Bos taurus MSMO1 (Methylsterol monooxygenase 1)

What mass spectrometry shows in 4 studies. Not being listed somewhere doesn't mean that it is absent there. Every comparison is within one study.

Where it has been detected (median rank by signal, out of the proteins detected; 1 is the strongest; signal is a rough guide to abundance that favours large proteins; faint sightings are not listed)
granulosa cells	no. 1800 of 4100 (1 study)
corpus luteum	no. 1200 of 1700 (1 study)
myoblasts	no. 2100 of 4800 (1 study)
blastocyst	no. 1500 of 2300 (1 study)